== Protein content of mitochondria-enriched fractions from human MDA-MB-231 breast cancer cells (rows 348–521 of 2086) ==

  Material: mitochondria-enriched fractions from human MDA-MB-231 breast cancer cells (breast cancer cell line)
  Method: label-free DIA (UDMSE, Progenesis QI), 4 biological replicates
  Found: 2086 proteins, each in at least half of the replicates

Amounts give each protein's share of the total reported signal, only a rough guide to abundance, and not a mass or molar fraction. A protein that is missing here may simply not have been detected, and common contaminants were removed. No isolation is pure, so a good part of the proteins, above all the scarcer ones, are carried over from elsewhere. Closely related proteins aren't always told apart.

348. HNRNPA1/HNRNPA1L3 – Heterogeneous nuclear ribonucleoprotein A1 | 450 ppm, usual location: nucleus and cytoplasm
349. RPS13 – Small ribosomal subunit protein uS15 | 450 ppm, usual location: cytoplasm and nucleus
350. CNTNAP3B – Contactin-associated protein-like 3B | 450 ppm, usual location: membrane
351. CD44 – CD44 antigen | 450 ppm, usual location: cell membrane and cell projection
352. GOT2 – Aspartate aminotransferase, mitochondrial | 440 ppm, usual location: mitochondrion and cell membrane
353. KPNA2 – Importin subunit alpha-1 | 440 ppm, usual location: cytoplasm and nucleus
354. PDE8A – High affinity cAMP-specific and IBMX-insensitive 3',5'-cyclic phosphodiesterase 8A | 440 ppm
355. CDK13 – Cyclin-dependent kinase 13 | 440 ppm, usual location: nucleus
356. TOPBP1 – DNA topoisomerase 2-binding protein 1 | 440 ppm, usual location: nucleus and chromosome
357. SCEL – Sciellin | 440 ppm, usual location: cytoplasm and membrane
358. CAND1 – Cullin-associated NEDD8-dissociated protein 1 | 430 ppm, usual location: cytoplasm and nucleus
359. IDH2 – Isocitrate dehydrogenase [NADP], mitochondrial | 430 ppm, usual location: mitochondrion
360. NCL – Nucleolin | 430 ppm, usual location: nucleus and nucleolus
361. COL6A6 – Collagen alpha-6(VI) chain | 430 ppm, usual location: secreted and extracellular space
362. YWHAZ – 14-3-3 protein zeta/delta | 420 ppm, usual location: cytoplasm and melanosome
363. VPS13D – Intermembrane lipid transfer protein VPS13D | 420 ppm
364. SRRM4 – Serine/arginine repetitive matrix protein 4 | 420 ppm, usual location: nucleus
365. CEP192 – Centrosomal protein of 192 kDa | 420 ppm, usual location: cytoplasm and cytoskeleton
366. ETFB – Electron transfer flavoprotein subunit beta | 420 ppm, usual location: mitochondrion
367. PC – Pyruvate carboxylase, mitochondrial | 420 ppm, usual location: mitochondrion
368. SLC3A2 – Amino acid transporter heavy chain SLC3A2 | 420 ppm, usual location: apical cell membrane and cell membrane
369. VPS13C – Intermembrane lipid transfer protein VPS13C | 410 ppm, usual location: mitochondrion and lipid droplet
370. ANXA1 – Annexin A1 | 410 ppm, usual location: nucleus and cytoplasm
371. ALDH18A1 – Delta-1-pyrroline-5-carboxylate synthase | 410 ppm, usual location: mitochondrion
372. TTC6 – Tetratricopeptide repeat protein 6 | 410 ppm
373. MTCH2 – Mitochondrial carrier homolog 2 | 410 ppm, usual location: mitochondrion
374. BBS2 – BBSome complex member BBS2 | 410 ppm, usual location: cell projection and cilium membrane
375. FKBP10 – Peptidyl-prolyl cis-trans isomerase FKBP10 | 410 ppm, usual location: endoplasmic reticulum
376. NLRC3 – NLR family CARD domain-containing protein 3 | 400 ppm, usual location: cytoplasm
377. TMX1 – Thioredoxin-related transmembrane protein 1 | 400 ppm, usual location: endoplasmic reticulum and mitochondrion
378. HSP90AA1 – Heat shock protein HSP 90-alpha | 390 ppm, usual location: nucleus and cytoplasm
379. MTO1 – 5-taurinomethyluridine-[tRNA] synthase subunit MTO1, mitochondrial | 390 ppm, usual location: mitochondrion
380. H2BC19P/H2BC20P – Putative histone H2B type 2-D | 390 ppm, usual location: nucleus and chromosome
381. LUZP1 – Leucine zipper protein 1 | 390 ppm, usual location: cytoplasm and cytoskeleton
382. RRBP1 – Ribosome-binding protein 1 | 390 ppm, usual location: endoplasmic reticulum
383. ASPH – Aspartyl/asparaginyl beta-hydroxylase | 390 ppm, usual location: endoplasmic reticulum and sarcoplasmic reticulum membrane
384. SURF4 – Surfeit locus protein 4 | 390 ppm, usual location: endoplasmic reticulum and Golgi
385. ACTB/ACTG1 – Actin, cytoplasmic 1 | 380 ppm, usual location: cytoplasm and cytoskeleton
386. NVL – Nuclear valosin-containing protein-like | 380 ppm, usual location: nucleus and nucleoplasm
387. ANKAR – Ankyrin and armadillo repeat-containing protein | 380 ppm, usual location: membrane
388. ADAR – Double-stranded RNA-specific adenosine deaminase | 380 ppm, usual location: cytoplasm and nucleus
389. EDRF1 – Erythroid differentiation-related factor 1 | 370 ppm, usual location: nucleus
390. GPX1 – Glutathione peroxidase 1 | 370 ppm, usual location: cytoplasm and mitochondrion
391. SRSF3 – Serine/arginine-rich splicing factor 3 | 370 ppm, usual location: nucleus and cytoplasm
392. BCLAF1 – Bcl-2-associated transcription factor 1 | 370 ppm, usual location: cytoplasm and nucleus
393. NT5E – 5'-nucleotidase | 370 ppm, usual location: cell membrane
394. IPO5 – Importin-5 | 370 ppm, usual location: cytoplasm and nucleus
395. MGST3 – Glutathione S-transferase 3, mitochondrial | 370 ppm, usual location: mitochondrion
396. SNX11 – Sorting nexin-11 | 370 ppm, usual location: cell membrane and endosome
397. RPL15 – Large ribosomal subunit protein eL15 | 360 ppm, usual location: cytoplasm
398. MYO7B – Unconventional myosin-VIIb | 360 ppm, usual location: cytoplasm and cytoskeleton
399. CAMK2A – Calcium/calmodulin-dependent protein kinase type II subunit alpha | 360 ppm, usual location: synapse and postsynaptic density
400. MRPS25 – Small ribosomal subunit protein mS25 | 360 ppm, usual location: mitochondrion
401. NSDHL – Sterol-4-alpha-carboxylate 3-dehydrogenase, decarboxylating | 360 ppm, usual location: endoplasmic reticulum and lipid droplet
402. CD9 – CD9 antigen | 360 ppm, usual location: cell membrane and membrane
403. PLCH1 – 1-phosphatidylinositol 4,5-bisphosphate phosphodiesterase eta-1 | 360 ppm, usual location: cytoplasm and membrane
404. DNAJC15 – DnaJ homolog subfamily C member 15 | 360 ppm, usual location: mitochondrion
405. RPS10/RPS10P5 – Small ribosomal subunit protein eS10 | 360 ppm, usual location: cytoplasm and nucleus
406. EEF1D – Elongation factor 1-delta | 360 ppm, usual location: nucleus
407. SP100 – Nuclear autoantigen Sp-100 | 350 ppm, usual location: nucleus and pml body
408. MISP – Mitotic interactor and substrate of PLK1 | 350 ppm, usual location: cell junction and focal adhesion
409. TIAM2 – Rho guanine nucleotide exchange factor TIAM2 | 350 ppm, usual location: cytoplasm and cell projection
410. MDH1 – Malate dehydrogenase, cytoplasmic | 350 ppm, usual location: cytoplasm and cytosol
411. SCART1 – Scavenger receptor cysteine-rich domain-containing protein SCART1 | 350 ppm, usual location: membrane
412. STXBP5L – Syntaxin-binding protein 5-like | 350 ppm, usual location: cytoplasm and cell membrane
413. KIF13B – Kinesin-like protein KIF13B | 350 ppm, usual location: cytoplasm and cytoskeleton
414. SON – Protein SON | 350 ppm, usual location: nucleus
415. TFRC/TFR2 – Transferrin receptor protein 1 | 340 ppm, usual location: cell membrane and melanosome
416. MVP – Major vault protein | 340 ppm, usual location: cytoplasm and nucleus
417. DOT1L – Histone-lysine N-methyltransferase, H3 lysine-79 specific | 340 ppm, usual location: nucleus
418. BTBD7 – BTB/POZ domain-containing protein 7 | 340 ppm, usual location: nucleus
419. MAP3K15 – Mitogen-activated protein kinase kinase kinase 15 | 340 ppm
420. MELTF – Melanotransferrin | 330 ppm, usual location: cell membrane
421. SORBS1 – Sorbin and SH3 domain-containing protein 1 | 330 ppm, usual location: cell junction and adherens junction
422. CASZ1 – Zinc finger protein castor homolog 1 | 330 ppm, usual location: nucleus
423. CENPE – Centromere-associated protein E | 330 ppm, usual location: chromosome and centromere
424. CTNNA2 – Catenin alpha-2 | 330 ppm, usual location: cell membrane and cytoplasm
425. AFG3L2 – Mitochondrial inner membrane m-AAA protease component AFG3L2 | 330 ppm, usual location: mitochondrion
426. DSP – Desmoplakin | 330 ppm, usual location: cell junction and desmosome
427. LMAN2 – Vesicular integral-membrane protein VIP36 | 330 ppm, usual location: endoplasmic reticulum and Golgi
428. TRPM3 – Transient receptor potential cation channel subfamily M member 3 | 330 ppm, usual location: cell membrane
429. KDM3A – Lysine-specific demethylase 3A | 320 ppm, usual location: cytoplasm and nucleus
430. EIF4B – Eukaryotic translation initiation factor 4B | 320 ppm
431. CAT – Catalase | 320 ppm, usual location: peroxisome
432. S100A14 – Protein S100-A14 | 320 ppm, usual location: cytoplasm
433. KATNIP – Katanin-interacting protein | 320 ppm, usual location: cytoplasm and cytoskeleton
434. FLNC – Filamin-C | 320 ppm, usual location: cytoplasm and membrane
435. TFAM – Transcription factor A, mitochondrial | 320 ppm, usual location: mitochondrion
436. ITPR2 – Inositol 1,4,5-trisphosphate-gated calcium channel ITPR2 | 310 ppm, usual location: endoplasmic reticulum and cytoplasmic vesicle
437. DNA2 – DNA replication ATP-dependent helicase/nuclease DNA2 | 310 ppm, usual location: nucleus and mitochondrion
438. EIF2AK3 – Eukaryotic translation initiation factor 2-alpha kinase 3 | 310 ppm, usual location: endoplasmic reticulum
439. DNM1 – Dynamin-1 | 310 ppm, usual location: cell membrane and membrane
440. NDC80 – Kinetochore protein NDC80 homolog | 310 ppm, usual location: nucleus and chromosome
441. COL17A1 – Collagen alpha-1(XVII) chain | 310 ppm, usual location: cell junction and hemidesmosome
442. OAT – Ornithine aminotransferase, mitochondrial | 310 ppm, usual location: mitochondrion
443. ATP1B1 – Sodium/potassium-transporting ATPase subunit beta-1 | 310 ppm, usual location: cell membrane and apical cell membrane
444. PTPRF – Receptor-type tyrosine-protein phosphatase F | 310 ppm, usual location: membrane
445. TOMM40 – Mitochondrial import receptor subunit TOM40 homolog | 310 ppm, usual location: mitochondrion
446. DDX5 – Probable ATP-dependent RNA helicase DDX5 | 300 ppm, usual location: nucleus and nucleolus
447. FAM186B – Protein FAM186B | 300 ppm
448. KANK1 – KN motif and ankyrin repeat domain-containing protein 1 | 300 ppm, usual location: cytoplasm and cell cortex
449. NCOR1 – Nuclear receptor corepressor 1 | 300 ppm, usual location: nucleus
450. SDK2 – Protein sidekick-2 | 300 ppm, usual location: cell membrane and synapse
451. MKI67 – Proliferation marker protein Ki-67 | 300 ppm, usual location: chromosome and nucleus
452. UGGT2 – UDP-glucose:glycoprotein glucosyltransferase 2 | 300 ppm, usual location: endoplasmic reticulum
453. EMP3 – Epithelial membrane protein 3 | 300 ppm, usual location: membrane
454. DDX3X – ATP-dependent RNA helicase DDX3X | 290 ppm, usual location: cell membrane and nucleus
455. ZNF462 – Zinc finger protein 462 | 290 ppm, usual location: nucleus
456. DYNC2H1 – Cytoplasmic dynein 2 heavy chain 1 | 290 ppm, usual location: cytoplasm and cytoskeleton
457. RPL10 – Large ribosomal subunit protein uL16 | 290 ppm, usual location: cytoplasm
458. DIAPH1 – Protein diaphanous homolog 1 | 290 ppm, usual location: cell membrane and cell projection
459. VCL – Vinculin | 290 ppm, usual location: cell membrane and cell junction
460. SH3KBP1 – SH3 domain-containing kinase-binding protein 1 | 290 ppm, usual location: cytoplasm and cytoskeleton
461. DHX8 – ATP-dependent RNA helicase DHX8 | 290 ppm, usual location: nucleus
462. SSR4 – Translocon-associated protein subunit delta | 290 ppm, usual location: endoplasmic reticulum
463. NDRG1 – Protein NDRG1 | 290 ppm, usual location: cytoplasm and cytosol
464. LONP1 – Lon protease homolog, mitochondrial | 290 ppm, usual location: mitochondrion
465. AKAP13 – A-kinase anchor protein 13 | 280 ppm, usual location: cytoplasm and cytosol
466. CARMIL1 – F-actin-uncapping protein LRRC16A | 280 ppm, usual location: cytoplasm and cytoskeleton
467. RPL31 – Large ribosomal subunit protein eL31 | 280 ppm, usual location: cytoplasm
468. RPS12 – Small ribosomal subunit protein eS12 | 280 ppm, usual location: cytoplasm and nucleus
469. ABCA6 – ATP-binding cassette sub-family A member 6 | 280 ppm, usual location: Golgi
470. SGSM2 – Small G protein signaling modulator 2 | 280 ppm, usual location: cytoplasm and melanosome
471. RPS14 – Small ribosomal subunit protein uS11 | 280 ppm, usual location: cytoplasm and nucleus
472. ANKRD36C – Ankyrin repeat domain-containing protein 36C | 280 ppm
473. RPS4Y2 – Small ribosomal subunit protein eS4, Y isoform 2 | 280 ppm
474. EIF4G1 – Eukaryotic translation initiation factor 4 gamma 1 | 270 ppm, usual location: cytoplasm and nucleus
475. ATP5PF – ATP synthase peripheral stalk subunit F6, mitochondrial | 270 ppm, usual location: mitochondrion
476. SYNM – Synemin | 270 ppm, usual location: cytoplasm and cytoskeleton
477. DNMT3A – DNA (cytosine-5)-methyltransferase 3A | 270 ppm, usual location: nucleus and chromosome
478. CCDC73 – Coiled-coil domain-containing protein 73 | 270 ppm
479. POLR3A – DNA-directed RNA polymerase III subunit RPC1 | 270 ppm, usual location: nucleus and cytoplasm
480. GREB1L – GREB1-like protein | 270 ppm, usual location: membrane
481. PLXNB2 – Plexin-B2 | 270 ppm, usual location: cell membrane
482. NDUFA2 – NADH dehydrogenase [ubiquinone] 1 alpha subcomplex subunit 2 | 270 ppm, usual location: mitochondrion
483. SEPTIN6 – Septin-6 | 260 ppm, usual location: cytoplasm and cytoskeleton
484. RAPH1 – Ras-associated and pleckstrin homology domains-containing protein 1 | 260 ppm, usual location: cell membrane and cell projection
485. RPS4X – Small ribosomal subunit protein eS4, X isoform | 260 ppm, usual location: cytoplasm and nucleus
486. VASP – Vasodilator-stimulated phosphoprotein | 260 ppm, usual location: cytoplasm and cytoskeleton
487. ANKRD26 – Ankyrin repeat domain-containing protein 26 | 260 ppm
488. DNAJC9 – DnaJ homolog subfamily C member 9 | 260 ppm, usual location: nucleus and cytoplasm
489. NXF1 – Nuclear RNA export factor 1 | 260 ppm, usual location: nucleus and nucleoplasm
490. PDCD6IP – Programmed cell death 6-interacting protein | 260 ppm, usual location: cytoplasm and cytosol
491. FUS – RNA-binding protein FUS | 260 ppm, usual location: nucleus
492. LCT – Lactase/phlorizin hydrolase | 250 ppm, usual location: apical cell membrane
493. SMARCA1 – SWI/SNF-related matrix-associated actin-dependent regulator of chromatin subfamily A member 1 | 250 ppm, usual location: nucleus and chromosome
494. PDS5A – Sister chromatid cohesion protein PDS5 homolog A | 250 ppm, usual location: nucleus
495. PASD1 – Circadian clock protein PASD1 | 250 ppm, usual location: nucleus
496. GCFC2 – Intron Large complex component GCFC2 | 250 ppm, usual location: nucleus and nucleoplasm
497. MAST1 – Microtubule-associated serine/threonine-protein kinase 1 | 250 ppm, usual location: cell membrane and cytoplasm
498. CCDC171 – Coiled-coil domain-containing protein 171 | 250 ppm
499. PARP9 – Protein mono-ADP-ribosyltransferase PARP9 | 250 ppm, usual location: cytoplasm and cytosol
500. AGO3 – Protein argonaute-3 | 250 ppm, usual location: cytoplasm and p-body
501. MROH1 – Maestro heat-like repeat-containing protein family member 1 | 250 ppm, usual location: lysosome
502. DEPDC5 – GATOR1 complex protein DEPDC5 | 250 ppm, usual location: lysosome and cytoplasm
503. TTC14 – Tetratricopeptide repeat protein 14 | 240 ppm
504. CAP1 – Adenylyl cyclase-associated protein 1 | 240 ppm, usual location: cell membrane
505. POR – NADPH--cytochrome P450 reductase | 240 ppm, usual location: endoplasmic reticulum
506. TRPM1 – Transient receptor potential cation channel subfamily M member 1 | 240 ppm, usual location: cell membrane and endoplasmic reticulum
507. CFAP74 – Cilia- and flagella-associated protein 74 | 240 ppm, usual location: cytoplasm and cytoskeleton
508. SMC2 – Structural maintenance of chromosomes protein 2 | 240 ppm, usual location: nucleus and cytoplasm
509. ACTBL2 – Beta-actin-like protein 2 | 240 ppm, usual location: cytoplasm and cytoskeleton
510. RAB14 – Ras-related protein Rab-14 | 240 ppm, usual location: recycling endosome and early endosome membrane
511. RPS7 – Small ribosomal subunit protein eS7 | 240 ppm, usual location: cytoplasm and cytoskeleton
512. NIN – Ninein | 230 ppm, usual location: cytoplasm and cytoskeleton
513. ARHGEF28 – Rho guanine nucleotide exchange factor 28 | 230 ppm, usual location: cytoplasm and cell membrane
514. MICOS13 – MICOS complex subunit MIC13 | 230 ppm, usual location: mitochondrion
515. ENO1 – Alpha-enolase | 230 ppm, usual location: cytoplasm and cell membrane
516. ATP1B3 – Sodium/potassium-transporting ATPase subunit beta-3 | 230 ppm, usual location: apical cell membrane and basolateral cell membrane
517. CCDC146 – Coiled-coil domain-containing protein 146 | 230 ppm, usual location: cytoplasm and cytoskeleton
518. UBAP2 – Ubiquitin-associated protein 2 | 230 ppm, usual location: nucleus and chromosome
519. ERLIN2 – Erlin-2 | 230 ppm, usual location: endoplasmic reticulum
520. MAST4 – Microtubule-associated serine/threonine-protein kinase 4 | 230 ppm, usual location: cytoplasm
521. PDHA2 – Pyruvate dehydrogenase E1 component subunit alpha, testis-specific form, mitochondrial | 230 ppm, usual location: mitochondrion